## Tc00.1047053511153.64, Histone H2B, Trypanosoma cruzi [Q4DHB9]

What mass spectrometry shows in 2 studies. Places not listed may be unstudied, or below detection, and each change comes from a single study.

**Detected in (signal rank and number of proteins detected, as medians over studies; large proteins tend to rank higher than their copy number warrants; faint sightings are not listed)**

• epimastigotes: #450 of 7500 (1 study)
• amastigotes: #460 of 4700 (1 study)
• cultured cells: #330 of 1900 (1 study)
• cultured cells: #500 of 1900 (1 study)
• trypomastigotes: #870 of 3400 (1 study)